BCAP31 (B cell receptor associated protein 31), Chlorocebus sabaeus [A0A0D9R3J7]

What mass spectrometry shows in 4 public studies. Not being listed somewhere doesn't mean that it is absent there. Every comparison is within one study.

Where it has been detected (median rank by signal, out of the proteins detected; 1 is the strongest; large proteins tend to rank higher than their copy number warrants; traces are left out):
Vero E6 cells (Chlorocebus sabaeus with Severe acute respiratory syndrome coronavirus 2) | no. 430 of 4400 (3 studies, 380 to 1100)
Vero E6 cells | no. 850 of 5100 (2 studies, 810 to 900)
COS-7 cells | no. 1100 of 7900 (1 study)